CHLRE_11g468750v5 (DUF1499 domain-containing protein) in Chlamydomonas reinhardtii

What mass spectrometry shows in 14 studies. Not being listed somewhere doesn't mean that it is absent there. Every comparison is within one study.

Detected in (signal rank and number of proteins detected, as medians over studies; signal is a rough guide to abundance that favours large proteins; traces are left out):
* cultured cells	rank 530 of 2600 (12 studies, middle half 390 to 820)

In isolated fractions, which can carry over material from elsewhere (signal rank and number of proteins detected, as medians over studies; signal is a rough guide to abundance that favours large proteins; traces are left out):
* cultured cells, thylakoid membranes	rank 220 of 1300 (1 study)
* cultured cells, thylakoids	rank 580 of 2200 (1 study)